Equus caballus MYBBP1A – MYB binding protein 1a

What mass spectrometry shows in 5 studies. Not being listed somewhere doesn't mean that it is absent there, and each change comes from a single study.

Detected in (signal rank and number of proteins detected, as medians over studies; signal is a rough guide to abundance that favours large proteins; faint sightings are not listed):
  endometrium — no. 1100 of 2000 (1 study)
  myofibroblasts — no. 1800 of 3200 (1 study)
  superficial digital flexor tendon — no. 2300 of 4600 (1 study)
  deep digital flexor tendon — no. 2100 of 3900 (1 study)
  right atrium — no. 2400 of 4800 (1 study)
  articular cartilage — no. 1900 of 3000 (1 study)
  right ventricle — no. 2400 of 4600 (1 study)
  left atrium — no. 2400 of 4500 (1 study)
  left ventricle — no. 2500 of 4500 (1 study)
  common digital extensor tendon — no. 2400 of 3800 (1 study)